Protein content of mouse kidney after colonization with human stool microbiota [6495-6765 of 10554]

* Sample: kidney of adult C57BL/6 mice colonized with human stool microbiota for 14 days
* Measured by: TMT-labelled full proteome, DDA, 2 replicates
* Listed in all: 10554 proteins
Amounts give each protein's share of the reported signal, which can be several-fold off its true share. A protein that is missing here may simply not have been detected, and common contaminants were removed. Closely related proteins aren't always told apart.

6495. Mphosph10; 7.8 ppm
6496. Nphp3; 7.8 ppm
6497. Oxld1; 7.8 ppm
6498. Mrpl42; 7.8 ppm
6499. Alkbh7; 7.8 ppm
6500. Smurf2; 7.8 ppm
6501. Cpn1; 7.8 ppm
6502. Wdr59; 7.8 ppm
6503. Uri1; 7.8 ppm
6504. Ttc3; 7.8 ppm
6505. Emc4; 7.8 ppm
6506. Glrx2; 7.8 ppm
6507. Kndc1; 7.8 ppm
6508. Tvp23b; 7.8 ppm
6509. Vps9d1; 7.8 ppm
6510. Dpt; 7.8 ppm
6511. Cd9; 7.8 ppm
6512. Jak2; 7.8 ppm
6513. Ttc13; 7.8 ppm
6514. Mcm2; 7.8 ppm
6515. Nkiras1; 7.8 ppm
6516. Slc39a12; 7.7 ppm
6517. Ddx28; 7.7 ppm
6518. Ctdspl2; 7.7 ppm
6519. Dach1; 7.7 ppm
6520. Zfyve19; 7.7 ppm
6521. Cd2bp2; 7.7 ppm
6522. Suds3; 7.7 ppm
6523. Q99KU6 – Bombesin receptor-activated protein C6orf89 homolog; 7.7 ppm
6524. Ccdc137; 7.7 ppm
6525. Mta3; 7.7 ppm
6526. Nrp1; 7.7 ppm
6527. Mapda; 7.7 ppm
6528. Ptpre; 7.7 ppm
6529. Obp1a; 7.7 ppm
6530. Plxnc1; 7.7 ppm
6531. Dzank1; 7.7 ppm
6532. Irak2; 7.7 ppm
6533. F12; 7.7 ppm
6534. Mob4; 7.7 ppm
6535. Cdr2l; 7.7 ppm
6536. Tesc; 7.7 ppm
6537. Hck; 7.7 ppm
6538. Gpr162; 7.7 ppm
6539. Atp1a4; 7.7 ppm
6540. Paf1; 7.7 ppm
6541. Med24; 7.7 ppm
6542. Ssr3; 7.7 ppm
6543. Serac1; 7.6 ppm
6544. Ankrd29; 7.6 ppm
6545. Hkdc1; 7.6 ppm
6546. Nudt16; 7.6 ppm
6547. Casq2; 7.6 ppm
6548. Polr2d; 7.6 ppm
6549. Tmem87b; 7.6 ppm
6550. Trp53i11; 7.6 ppm
6551. Tecpr2; 7.6 ppm
6552. Fam135a; 7.6 ppm
6553. Chd1; 7.6 ppm
6554. Armcx2; 7.6 ppm
6555. Chka; 7.6 ppm
6556. Cntn4; 7.6 ppm
6557. Mapk8; 7.6 ppm
6558. Lats1; 7.6 ppm
6559. Jagn1; 7.6 ppm
6560. Q8K039 – Uncharacterized protein KIAA1143 homolog; 7.6 ppm
6561. Asb13; 7.6 ppm
6562. Tyw3; 7.6 ppm
6563. Grip2; 7.6 ppm
6564. Vps72; 7.6 ppm
6565. Cd1d1; 7.6 ppm
6566. Gas2l1; 7.6 ppm
6567. Pcdhgc3; 7.6 ppm
6568. Tram2; 7.6 ppm
6569. Paip2b; 7.6 ppm
6570. Plekhf1; 7.6 ppm
6571. Pdcd2; 7.6 ppm
6572. Arid4a; 7.6 ppm
6573. Klhl11; 7.6 ppm
6574. Cbx8; 7.6 ppm
6575. Smad3; 7.6 ppm
6576. Prdm2; 7.5 ppm
6577. Nol10; 7.5 ppm
6578. Slu7; 7.5 ppm
6579. Fam171b; 7.5 ppm
6580. Jmjd1c; 7.5 ppm
6581. Kptn; 7.5 ppm
6582. Wdr73; 7.5 ppm
6583. Ddx52; 7.5 ppm
6584. Erbb2; 7.5 ppm
6585. Timp3; 7.5 ppm
6586. Rsrc2; 7.5 ppm
6587. Dbr1; 7.5 ppm
6588. Pbx1; 7.5 ppm
6589. Spty2d1; 7.5 ppm
6590. Cpne2; 7.5 ppm
6591. Kat7; 7.5 ppm
6592. Nherf4; 7.5 ppm
6593. Peds1; 7.5 ppm
6594. Axl; 7.5 ppm
6595. Trim24; 7.5 ppm
6596. Vamp4; 7.5 ppm
6597. Znf771; 7.5 ppm
6598. Rmnd5a; 7.5 ppm
6599. Myh1; 7.5 ppm
6600. Gcsh; 7.5 ppm
6601. Slc23a2; 7.5 ppm
6602. Tmem106b; 7.4 ppm
6603. Sfrp1; 7.4 ppm
6604. Vav3; 7.4 ppm
6605. Bri3bp; 7.4 ppm
6606. Ogfrl1; 7.4 ppm
6607. Rpp40; 7.4 ppm
6608. Myh8; 7.4 ppm
6609. Ap4b1; 7.4 ppm
6610. Fbxl8; 7.4 ppm
6611. Fbxw5; 7.4 ppm
6612. Ctdsp1; 7.4 ppm
6613. Znf185; 7.4 ppm
6614. Ormdl3; 7.4 ppm
6615. Pex39; 7.4 ppm
6616. Ptrhd1; 7.4 ppm
6617. Nsmf; 7.4 ppm
6618. Eed; 7.4 ppm
6619. Tstd1; 7.4 ppm
6620. Ephb4; 7.4 ppm
6621. Polr3c; 7.4 ppm
6622. Rpa2; 7.4 ppm
6623. Crtap; 7.4 ppm
6624. Adipoq; 7.4 ppm
6625. Retreg2; 7.4 ppm
6626. Atp7b; 7.4 ppm
6627. Trafd1; 7.4 ppm
6628. Ppp1r3b; 7.4 ppm
6629. Haghl; 7.4 ppm
6630. Cybc1; 7.3 ppm
6631. Sdhaf4; 7.3 ppm
6632. Adgrb2; 7.3 ppm
6633. Nol7; 7.3 ppm
6634. Slc7a14; 7.3 ppm
6635. Thg1l; 7.3 ppm
6636. Dync2li1; 7.3 ppm
6637. Pwp2; 7.3 ppm
6638. Mif4gd; 7.3 ppm
6639. Esf1; 7.3 ppm
6640. Dpy19l4; 7.3 ppm
6641. Kin; 7.3 ppm
6642. Rbm45; 7.3 ppm
6643. S100a16; 7.3 ppm
6644. Tmem131; 7.3 ppm
6645. Lzts1; 7.3 ppm
6646. Ceacam2; 7.3 ppm
6647. Rabif; 7.3 ppm
6648. Ap5b1; 7.3 ppm
6649. Mcoln1; 7.3 ppm
6650. Kif13a; 7.3 ppm
6651. Sst; 7.3 ppm
6652. Sidt2; 7.3 ppm
6653. Neurl4; 7.3 ppm
6654. Tmem132b; 7.3 ppm
6655. Enpp4; 7.3 ppm
6656. Mcrip1; 7.3 ppm
6657. Ranbp10; 7.3 ppm
6658. Ntan1; 7.3 ppm
6659. Slc25a34; 7.2 ppm
6660. Riok1; 7.2 ppm
6661. Inpp5k; 7.2 ppm
6662. Nabp2; 7.2 ppm
6663. Ip6k1; 7.2 ppm
6664. Lztr1; 7.2 ppm
6665. Pusl1; 7.2 ppm
6666. Cdcp1; 7.2 ppm
6667. Fblim1; 7.2 ppm
6668. Myl12b; 7.2 ppm
6669. Myl11; 7.2 ppm
6670. Arxes1; 7.2 ppm
6671. Impdh1; 7.2 ppm
6672. Setx; 7.2 ppm
6673. Plod2; 7.2 ppm
6674. Cwc25; 7.2 ppm
6675. Cmc2; 7.2 ppm
6676. Traf6; 7.2 ppm
6677. Ppp2r5b; 7.2 ppm
6678. Pnisr; 7.2 ppm
6679. Mfhas1; 7.2 ppm
6680. Clip3; 7.2 ppm
6681. Glt1d1; 7.2 ppm
6682. Bud31; 7.2 ppm
6683. Rrp1b; 7.2 ppm
6684. Ninj1; 7.2 ppm
6685. Pdrg1; 7.2 ppm
6686. Ggh; 7.2 ppm
6687. Extl3; 7.2 ppm
6688. Rwdd4; 7.1 ppm
6689. Rgl2; 7.1 ppm
6690. Qpctl; 7.1 ppm
6691. Entpd6; 7.1 ppm
6692. Pno1; 7.1 ppm
6693. Myadm; 7.1 ppm
6694. Igkv6-15; 7.1 ppm
6695. Plau; 7.1 ppm
6696. Actbl2; 7.1 ppm
6697. Tpd52l1; 7.1 ppm
6698. Anks3; 7.1 ppm
6699. Ugt1a5; 7.1 ppm
6700. D2hgdh; 7.1 ppm
6701. Rgs10; 7.1 ppm
6702. Edil3; 7.1 ppm
6703. Scn1b; 7.1 ppm
6704. Zbtb11; 7.1 ppm
6705. Plscr1; 7.1 ppm
6706. N4bp2; 7.1 ppm
6707. Rabac1; 7.1 ppm
6708. Abtb2; 7.1 ppm
6709. Slc20a1; 7 ppm
6710. Alox15; 7 ppm
6711. Abhd5; 7 ppm
6712. Tfb2m; 7 ppm
6713. Jmjd6; 7 ppm
6714. Dennd4b; 7 ppm
6715. Dus1l; 7 ppm
6716. Trak2; 7 ppm
6717. Commd6; 7 ppm
6718. Erbb3; 7 ppm
6719. Mast2; 7 ppm
6720. Nudt16l1; 7 ppm
6721. Q8C5K5 – Uncharacterized protein CXorf38 homolog; 7 ppm
6722. Slc30a7; 7 ppm
6723. Dnajc15; 7 ppm
6724. Rasa4; 7 ppm
6725. Bet1; 7 ppm
6726. Npm3; 7 ppm
6727. Vma22; 7 ppm
6728. Znf330; 7 ppm
6729. Tcp11l1; 7 ppm
6730. Uqcc5; 7 ppm
6731. Cacfd1; 7 ppm
6732. Sf3b4; 7 ppm
6733. C1galt1; 7 ppm
6734. Fat3; 7 ppm
6735. Vma21; 7 ppm
6736. Pitpnm3; 7 ppm
6737. Nudt13; 7 ppm
6738. Clca3a1; 7 ppm
6739. Fbxl4; 7 ppm
6740. Syf2; 7 ppm
6741. Igsf11; 7 ppm
6742. Kcnb1; 7 ppm
6743. Cx3cl1; 7 ppm
6744. Tnrc6b; 6.9 ppm
6745. Naaladl2; 6.9 ppm
6746. Ptprb; 6.9 ppm
6747. Adcy2; 6.9 ppm
6748. Ankrd13c; 6.9 ppm
6749. Depdc5; 6.9 ppm
6750. Kics2; 6.9 ppm
6751. Maged2; 6.9 ppm
6752. Usf2; 6.9 ppm
6753. Mpz; 6.9 ppm
6754. Supt4h1a; 6.9 ppm
6755. Slc7a5; 6.9 ppm
6756. Polr2g; 6.9 ppm
6757. Pfdn4; 6.9 ppm
6758. Cnnm1; 6.9 ppm
6759. Mcm4; 6.9 ppm
6760. Hsd17b6; 6.9 ppm
6761. Sorcs2; 6.9 ppm
6762. Q3U6N9 – UPF0488 protein C8orf33 homolog; 6.9 ppm
6763. Mcm7; 6.9 ppm
6764. Kcnk5; 6.9 ppm
6765. Ppt2; 6.9 ppm